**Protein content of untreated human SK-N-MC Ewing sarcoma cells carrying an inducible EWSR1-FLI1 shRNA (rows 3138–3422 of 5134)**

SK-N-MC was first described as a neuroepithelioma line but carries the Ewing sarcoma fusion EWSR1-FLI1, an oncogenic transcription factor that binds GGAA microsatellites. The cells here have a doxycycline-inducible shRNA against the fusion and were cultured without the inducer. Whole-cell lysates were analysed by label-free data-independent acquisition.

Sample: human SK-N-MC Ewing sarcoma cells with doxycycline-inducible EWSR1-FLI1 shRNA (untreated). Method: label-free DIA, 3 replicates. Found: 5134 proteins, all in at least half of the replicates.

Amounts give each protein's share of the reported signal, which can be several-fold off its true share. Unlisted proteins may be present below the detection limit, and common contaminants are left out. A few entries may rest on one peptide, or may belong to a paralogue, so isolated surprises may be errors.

Rank,Gene,Name,Share (ppm)
3138,POLR1B,DNA-directed RNA polymerase I subunit RPA2,20
3139,CASC3,Protein CASC3,20
3140,HDHD2,Haloacid dehalogenase-like hydrolase domain-containing protein 2,20
3141,DICER1,Endoribonuclease Dicer,20
3142,FAHD1,"Oxaloacetate tautomerase FAHD1, mitochondrial",20
3143,DAGLB,Diacylglycerol lipase-beta,20
3144,METTL13,eEF1A lysine and N-terminal methyltransferase,20
3145,CUX1,Homeobox protein cut-like 1,20
3146,COG5,Conserved oligomeric Golgi complex subunit 5,20
3147,GFM2,"Ribosome-releasing factor 2, mitochondrial",20
3148,RAB11A,Ras-related protein Rab-11A,20
3149,RIOK1,Serine/threonine-protein kinase RIO1,20
3150,ALG2,"Alpha-1,3/1,6-mannosyltransferase ALG2",20
3151,YBX2,Y-box-binding protein 2,20
3152,MRPL48,Large ribosomal subunit protein mL48,20
3153,TEX2,Testis-expressed protein 2,20
3154,CDIPT,CDP-diacylglycerol--inositol 3-phosphatidyltransferase,20
3155,ITGB5,Integrin beta-5,20
3156,DDR2,Discoidin domain-containing receptor 2,20
3157,PSMG3,Proteasome assembly chaperone 3,20
3158,ANLN,Anillin,20
3159,VPS52,Vacuolar protein sorting-associated protein 52 homolog,20
3160,FLYWCH2,FLYWCH family member 2,20
3161,PFDN4,Prefoldin subunit 4,20
3162,PSMF1,Proteasome inhibitor PI31 subunit,20
3163,DNAH9,Dynein axonemal heavy chain 9,20
3164,PACS1,Phosphofurin acidic cluster sorting protein 1,20
3165,ARID1B,AT-rich interactive domain-containing protein 1B,20
3166,ZCCHC8,Zinc finger CCHC domain-containing protein 8,20
3167,NDC1,Nucleoporin NDC1,20
3168,NGDN,Neuroguidin,20
3169,SCN7A,Sodium channel protein type 7 subunit alpha,20
3170,PIEZO1,Piezo-type mechanosensitive ion channel component 1,20
3171,TMEM30A,Cell cycle control protein 50A,20
3172,MRPS11,Small ribosomal subunit protein uS11m,20
3173,ATP4A,Potassium-transporting ATPase alpha chain 1,20
3174,ACSL4,Long-chain-fatty-acid--CoA ligase 4,20
3175,TBK1,Serine/threonine-protein kinase TBK1,20
3176,SYK,Tyrosine-protein kinase SYK,20
3177,EXOC5,Exocyst complex component 5,20
3178,DCK,Deoxycytidine kinase,20
3179,ARL8B,ADP-ribosylation factor-like protein 8B,19
3180,SUFU,Suppressor of fused homolog,19
3181,TFB1M,"Dimethyladenosine transferase 1, mitochondrial",19
3182,CDK13,Cyclin-dependent kinase 13,19
3183,FNTB,Protein farnesyltransferase subunit beta,19
3184,MRPS28,Small ribosomal subunit protein bS1m,19
3185,USP19,Ubiquitin carboxyl-terminal hydrolase 19,19
3186,RPL36A,Large ribosomal subunit protein eL42,19
3187,GTF3C3,General transcription factor 3C polypeptide 3,19
3188,GTF3C5,General transcription factor 3C polypeptide 5,19
3189,PRR36,Proline-rich protein 36,19
3190,KLHDC3,Kelch domain-containing protein 3,19
3191,FBXL18,F-box/LRR-repeat protein 18,19
3192,DNAAF10,Dynein axonemal assembly factor 10,19
3193,NDUFA2,NADH dehydrogenase [ubiquinone] 1 alpha subcomplex subunit 2,19
3194,LIN28B,Protein lin-28 homolog B,19
3195,UBE2S,Ubiquitin-conjugating enzyme E2 S,19
3196,BCS1L,Mitochondrial chaperone BCS1,19
3197,FLOT1,Flotillin-1,19
3198,MMRN2,Multimerin-2,19
3199,CSTF2,Cleavage stimulation factor subunit 2,19
3200,TP53BP2,Apoptosis-stimulating of p53 protein 2,19
3201,C11orf98,Uncharacterized protein C11orf98,19
3202,DDX28,Probable ATP-dependent RNA helicase DDX28,19
3203,SCRN3,Secernin-3,19
3204,GTF3C2,General transcription factor 3C polypeptide 2,19
3205,SERPINA5,Plasma serine protease inhibitor,19
3206,ICAM3,Intercellular adhesion molecule 3,19
3207,DPH5,Diphthine methyl ester synthase,19
3208,ENDOG,"Endonuclease G, mitochondrial",19
3209,SPCS3,Signal peptidase complex subunit 3,19
3210,PRPF38A,Pre-mRNA-splicing factor 38A,19
3211,DNAJC10,DnaJ homolog subfamily C member 10,19
3212,NDUFB8,"NADH dehydrogenase [ubiquinone] 1 beta subcomplex subunit 8, mitochondrial",19
3213,ARFGEF1,Brefeldin A-inhibited guanine nucleotide-exchange protein 1,19
3214,LIG3,DNA ligase 3,19
3215,CARMIL2,"Capping protein, Arp2/3 and myosin-I linker protein 2",19
3216,AGPAT1,1-acyl-sn-glycerol-3-phosphate acyltransferase alpha,19
3217,TMED4,Transmembrane emp24 domain-containing protein 4,19
3218,PHLDB1,Pleckstrin homology-like domain family B member 1,19
3219,PFDN2,Prefoldin subunit 2,19
3220,NDUFA7,NADH dehydrogenase [ubiquinone] 1 alpha subcomplex subunit 7,19
3221,TTYH3,Protein tweety homolog 3,19
3222,CNBP,CCHC-type zinc finger nucleic acid binding protein,19
3223,HLTF,Helicase-like transcription factor,19
3224,STK11IP,Serine/threonine-protein kinase 11-interacting protein,19
3225,TMEM192,Transmembrane protein 192,19
3226,FHOD1,FH1/FH2 domain-containing protein 1,19
3227,ELMOD2,ELMO domain-containing protein 2,19
3228,ARHGAP15,Rho GTPase-activating protein 15,19
3229,IFT172,Intraflagellar transport protein 172 homolog,19
3230,LGALS3,Galectin-3,19
3231,TMCO1,Calcium load-activated calcium channel,19
3232,ZFYVE1,Zinc finger FYVE domain-containing protein 1,19
3233,DUOX1,Dual oxidase 1,19
3234,ESF1,ESF1 homolog,19
3235,INTS14,Integrator complex subunit 14,19
3236,TMEM263,Transmembrane protein 263,19
3237,SRD5A3,Polyprenal reductase,19
3238,MYADM,Myeloid-associated differentiation marker,19
3239,RIMOC1,RAB7A-interacting MON1-CCZ1 complex subunit 1,19
3240,PRKAR1B,cAMP-dependent protein kinase type I-beta regulatory subunit,18
3241,SLC5A6,Sodium-dependent multivitamin transporter,18
3242,GSTM4,Glutathione S-transferase Mu 4,18
3243,PRMT3,Protein arginine N-methyltransferase 3,18
3244,GTPBP10,GTP-binding protein 10,18
3245,CUL7,Cullin-7,18
3246,WDR26,WD repeat-containing protein 26,18
3247,GALNT1,Polypeptide N-acetylgalactosaminyltransferase 1,18
3248,CNOT11,CCR4-NOT transcription complex subunit 11,18
3249,BNIP1,Vesicle transport protein SEC20,18
3250,UIMC1,BRCA1-A complex subunit RAP80,18
3251,RSF1,Remodeling and spacing factor 1,18
3252,CWC22,Pre-mRNA-splicing factor CWC22 homolog,18
3253,RHOC,Rho-related GTP-binding protein RhoC,18
3254,UBE2H,Ubiquitin-conjugating enzyme E2 H,18
3255,PDCD2L,Programmed cell death protein 2-like,18
3256,PRRC2B,Protein PRRC2B,18
3257,FADD,FAS-associated death domain protein,18
3258,NFKBIB,NF-kappa-B inhibitor beta,18
3259,CCDC88C,Protein Daple,18
3260,CFH,Complement factor H,18
3261,HSDL1,Inactive hydroxysteroid dehydrogenase-like protein 1,18
3262,PHF5A,PHD finger-like domain-containing protein 5A,18
3263,C11orf68,UPF0696 protein C11orf68,18
3264,AK5,Adenylate kinase isoenzyme 5,18
3265,ATP6AP2,Renin receptor,18
3266,SLC25A20,Mitochondrial carnitine/acylcarnitine carrier protein,18
3267,GATAD2A,Transcriptional repressor p66-alpha,18
3268,NEDD8,Ubiquitin-like protein NEDD8,18
3269,NFIC,Nuclear factor 1 C-type,18
3270,BAZ1A,Bromodomain adjacent to zinc finger domain protein 1A,18
3271,ZG16B,Pancreatic adenocarcinoma up-regulated factor,18
3272,H2AC21,Histone H2A type 2-B,18
3273,CAND2,Cullin-associated NEDD8-dissociated protein 2,18
3274,PPM1F,Protein phosphatase 1F,18
3275,GYG1,Glycogenin-1,18
3276,DTD1,D-aminoacyl-tRNA deacylase 1,18
3277,PRKAR2B,cAMP-dependent protein kinase type II-beta regulatory subunit,18
3278,RABGEF1,Rab5 GDP/GTP exchange factor,18
3279,PRAF2,PRA1 family protein 2,18
3280,AAR2,Protein AAR2 homolog,18
3281,LARS2,"Leucine--tRNA ligase, mitochondrial",18
3282,SNRPC,U1 small nuclear ribonucleoprotein C,18
3283,NEU2,Sialidase-2,18
3284,BRAP,BRCA1-associated protein,18
3285,PLXNA4,Plexin-A4,18
3286,MRPL20,Large ribosomal subunit protein bL20m,18
3287,ITM2A,Integral membrane protein 2A,18
3288,DDX52,Probable ATP-dependent RNA helicase DDX52,17
3289,FASTKD2,"FAST kinase domain-containing protein 2, mitochondrial",17
3290,UBE2G1,Ubiquitin-conjugating enzyme E2 G1,17
3291,MRPL27,Large ribosomal subunit protein bL27m,17
3292,ASCC2,Activating signal cointegrator 1 complex subunit 2,17
3293,ZNF444,Zinc finger protein 444,17
3294,ZMYM4,Zinc finger MYM-type protein 4,17
3295,EXOSC5,Exosome complex component RRP46,17
3296,SYNRG,Synergin gamma,17
3297,NOP10,H/ACA ribonucleoprotein complex subunit 3,17
3298,OTULIN,Ubiquitin thioesterase otulin,17
3299,ATAD1,Outer mitochondrial transmembrane helix translocase,17
3300,AHCTF1,Protein ELYS,17
3301,LAMTOR1,Ragulator complex protein LAMTOR1,17
3302,TMEM106B,Transmembrane protein 106B,17
3303,ACAD8,"Isobutyryl-CoA dehydrogenase, mitochondrial",17
3304,CD2AP,CD2-associated protein,17
3305,GPAA1,GPI-anchor transamidase component GPAA1,17
3306,LLGL1,Lethal(2) giant larvae protein homolog 1,17
3307,MORF4L1,Mortality factor 4-like protein 1,17
3308,ACADSB,"Short/branched chain specific acyl-CoA dehydrogenase, mitochondrial",17
3309,SPAG7,Sperm-associated antigen 7,17
3310,DCAF13,DDB1- and CUL4-associated factor 13,17
3311,VPS50,Syndetin,17
3312,MAGT1,Dolichyl-diphosphooligosaccharide--protein glycosyltransferase subunit MAGT1,17
3313,PI4K2A,Phosphatidylinositol 4-kinase type 2-alpha,17
3314,DHTKD1,2-oxoadipate dehydrogenase complex component E1,17
3315,TXLNG,Gamma-taxilin,17
3316,GTF2E2,Transcription initiation factor IIE subunit beta,17
3317,CDC123,Translation initiation factor eIF2 assembly protein,17
3318,NDUFAB1,"Acyl carrier protein, mitochondrial",17
3319,PDXP,Chronophin,17
3320,YES1,Tyrosine-protein kinase Yes,17
3321,VPS25,Vacuolar protein-sorting-associated protein 25,17
3322,KIF21A,Kinesin-like protein KIF21A,17
3323,EXOC3,Exocyst complex component 3,17
3324,ZNHIT2,Zinc finger HIT domain-containing protein 2,17
3325,PDHX,"Pyruvate dehydrogenase protein X component, mitochondrial",17
3326,CASP2,Caspase-2,17
3327,TOMM7,Mitochondrial import receptor subunit TOM7 homolog,17
3328,PTDSS1,Phosphatidylserine synthase 1,17
3329,CD320,CD320 antigen,17
3330,AKR1B1,Aldo-keto reductase family 1 member B1,17
3331,BICD2,Protein bicaudal D homolog 2,17
3332,RABAC1,Prenylated Rab acceptor protein 1,17
3333,ACOX1,Peroxisomal acyl-coenzyme A oxidase 1,17
3334,MPP2,MAGUK p55 subfamily member 2,17
3335,GSTT1,Glutathione S-transferase theta-1,17
3336,AFF4,AF4/FMR2 family member 4,17
3337,SPC25,Kinetochore protein Spc25,17
3338,PIK3C2A,Phosphatidylinositol 4-phosphate 3-kinase C2 domain-containing subunit alpha,17
3339,MRPS6,Small ribosomal subunit protein bS6m,17
3340,CWC25,Pre-mRNA-splicing factor CWC25 homolog,17
3341,BUD23,18S rRNA (guanine-N(7))-methyltransferase,17
3342,FERMT1,Fermitin family homolog 1,17
3343,TRIM24,Transcription intermediary factor 1-alpha,17
3344,DNAJC3,DnaJ homolog subfamily C member 3,17
3345,DLC1,Rho GTPase-activating protein 7,17
3346,TTK,Dual specificity protein kinase TTK,17
3347,HSPA13,Heat shock 70 kDa protein 13,17
3348,PCBD1,Pterin-4-alpha-carbinolamine dehydratase,17
3349,MAP3K7,Mitogen-activated protein kinase kinase kinase 7,17
3350,LGALSL,Galectin-related protein,16
3351,CSRP3,Cysteine and glycine-rich protein 3,16
3352,EMC4,ER membrane protein complex subunit 4,16
3353,POLR3B,DNA-directed RNA polymerase III subunit RPC2,16
3354,ATL2,Atlastin-2,16
3355,HLA-G,"HLA class I histocompatibility antigen, alpha chain G",16
3356,LLPH,Protein LLP homolog,16
3357,CCNK,Cyclin-K,16
3358,BACC1,BPTF-associated chromatin complex component 1,16
3359,ZWILCH,Protein zwilch homolog,16
3360,EDEM3,ER degradation-enhancing alpha-mannosidase-like protein 3,16
3361,ETFA,"Electron transfer flavoprotein subunit alpha, mitochondrial",16
3362,CACUL1,CDK2-associated and cullin domain-containing protein 1,16
3363,ARMC8,Armadillo repeat-containing protein 8,16
3364,NCBP3,Nuclear cap-binding protein subunit 3,16
3365,UBE2D3,Ubiquitin-conjugating enzyme E2 D3,16
3366,SGPL1,Sphingosine-1-phosphate lyase 1,16
3367,PLK1,Serine/threonine-protein kinase PLK1,16
3368,NOL3,Nucleolar protein 3,16
3369,MIPEP,Mitochondrial intermediate peptidase,16
3370,CTPS2,CTP synthase 2,16
3371,IWS1,Protein IWS1 homolog,16
3372,USP34,Ubiquitin carboxyl-terminal hydrolase 34,16
3373,PLS1,Plastin-1,16
3374,POLR1F,DNA-directed RNA polymerase I subunit RPA43,16
3375,NAA35,"N-alpha-acetyltransferase 35, NatC auxiliary subunit",16
3376,SCAF11,Protein SCAF11,16
3377,SYNPO,Synaptopodin,16
3378,WIPF2,WAS/WASL-interacting protein family member 2,16
3379,ANKS1A,Ankyrin repeat and SAM domain-containing protein 1A,16
3380,CBX8,Chromobox protein homolog 8,16
3381,DAPK1,Death-associated protein kinase 1,16
3382,CEP250,Centrosome-associated protein CEP250,16
3383,GGCX,Vitamin K-dependent gamma-carboxylase,16
3384,VPS28,Vacuolar protein sorting-associated protein 28 homolog,16
3385,SH3BGRL,Adapter SH3BGRL,16
3386,PAAF1,Proteasomal ATPase-associated factor 1,16
3387,POLR3A,DNA-directed RNA polymerase III subunit RPC1,16
3388,CD63,CD63 antigen,16
3389,FAH,Fumarylacetoacetase,16
3390,ATP6AP1,V-type proton ATPase subunit S1,16
3391,UBL4A,Ubiquitin-like protein 4A,16
3392,LEMD3,Inner nuclear membrane protein Man1,16
3393,GLA,Alpha-galactosidase A,16
3394,GMIP,GEM-interacting protein,16
3395,TACC3,Transforming acidic coiled-coil-containing protein 3,16
3396,PIWIL1,Piwi-like protein 1,16
3397,TOR1A,Torsin-1A,16
3398,FHIP2A,FHF complex subunit HOOK interacting protein 2A,16
3399,SHOC2,Leucine-rich repeat protein SHOC-2,16
3400,GOLM1,Golgi membrane protein 1,16
3401,DCAF1,DDB1- and CUL4-associated factor 1,16
3402,PRUNE1,Exopolyphosphatase PRUNE1,16
3403,ARRB2,Beta-arrestin-2,16
3404,ROMO1,Reactive oxygen species modulator 1,16
3405,ZCCHC3,Zinc finger CCHC domain-containing protein 3,16
3406,KGD4,Alpha-ketoglutarate dehydrogenase component 4,16
3407,ALG3,"Dol-P-Man:Man(5)GlcNAc(2)-PP-Dol alpha-1,3-mannosyltransferase",16
3408,CRIM1,Cysteine-rich motor neuron 1 protein,16
3409,B2M,Beta-2-microglobulin,16
3410,SCPEP1,Retinoid-inducible serine carboxypeptidase,16
3411,VPS33A,Vacuolar protein sorting-associated protein 33A,15
3412,CHD8,Chromodomain-helicase-DNA-binding protein 8,15
3413,HPF1,Histone PARylation factor 1,15
3414,MARK3,MAP/microtubule affinity-regulating kinase 3,15
3415,SERPINE1,Plasminogen activator inhibitor 1,15
3416,SYNGR2,Synaptogyrin-2,15
3417,RWDD1,RWD domain-containing protein 1,15
3418,POLR2G,DNA-directed RNA polymerase II subunit RPB7,15
3419,FNBP1L,Formin-binding protein 1-like,15
3420,ABLIM1,Actin-binding LIM protein 1,15
3421,VMP1,Vacuole membrane protein 1,15
3422,RGS10,Regulator of G-protein signaling 10,15